**Phenylalanine-4-hydroxylase (pah-1) in Caenorhabditis elegans**

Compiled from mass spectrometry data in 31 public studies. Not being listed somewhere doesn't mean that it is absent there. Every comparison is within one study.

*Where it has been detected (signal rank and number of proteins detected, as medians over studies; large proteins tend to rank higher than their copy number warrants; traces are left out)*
* whole animal; rank 570 of 4300 (5 studies, 300 to 790)
* gravid adult; rank 520 of 3400 (1 study)
* whole body; rank 650 of 4900 (10 studies, middle half 520 to 700)
* whole organism; rank 830 of 4100 (6 studies, 610 to 1000)
* young adult; rank 990 of 5200 (2 studies, 770 to 1200)
* larva; rank 790 of 3300 (1 study)
* dauer larva; rank 840 of 3100 (1 study)
* L4 larva; rank 1200 of 3800 (2 studies, 1000 to 1300)
* adult worm; rank 870 of 2100 (1 study)
* gonad; rank 1000 of 2500 (1 study)
* whole worm; rank 870 of 1400 (1 study)

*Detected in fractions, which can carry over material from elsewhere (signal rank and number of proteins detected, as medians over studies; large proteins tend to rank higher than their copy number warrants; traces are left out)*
* whole animal, insoluble fraction; rank 540 of 3900 (1 study)
* whole-animal lysate, soluble fraction; rank 1100 of 4000 (1 study)

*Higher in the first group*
* adult day 5 vs adult day 1, in single whole adult Caenorhabditis elegans worms: 2.3x (n=11)
* added Sip1 vs no added chaperone, in insoluble fraction of lysate from non-synchronized hsp-17 deletion Caenorhabditis elegans heated at 37 °C: 2.1x (n=4)
* vhl-1(ok161) mutant vs wild type, in young adult Caenorhabditis elegans worms: 2.1x (n=3)

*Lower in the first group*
* adult day 10 vs adult day 5, in single whole adult Caenorhabditis elegans worms: 2.4x (n=10)
* day 6 vs day 0, wild type, in insoluble protein aggregates from Caenorhabditis elegans: 2.6x (n=3)
* ncl-1 RNAi vs control RNAi at adult day 2, in whole adult Caenorhabditis elegans worms fed E. coli HT115: 1.9x (n=5)
* ncl-1 RNAi vs control RNAi at adult day 6, in whole adult Caenorhabditis elegans worms fed E. coli HT115: 1.7x (n=5)
* adult day 12 vs adult day 2, both control RNAi, in whole adult Caenorhabditis elegans worms fed E. coli HT115: 1.9x (n=5)
* 200 µg/mL silica nanoparticles vs water mock control, in whole 4-day-old adult Caenorhabditis elegans EG1285 unc-47p::GFP GABAergic reporter worms: 3.1x (n=6)

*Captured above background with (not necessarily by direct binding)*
* Sip1 pull-down vs pre-immune serum control, at 37 °C, in antiserum co-immunoprecipitations from lysate of mixed-stage Caenorhabditis elegans worms: quantified only in Sip1 37 °C (n=3)
* Hsp16.2 pull-down vs pre-immune serum control, at 37 °C, in antiserum co-immunoprecipitations from lysate of mixed-stage Caenorhabditis elegans worms: quantified only in Hsp16.2 37 °C (n=3)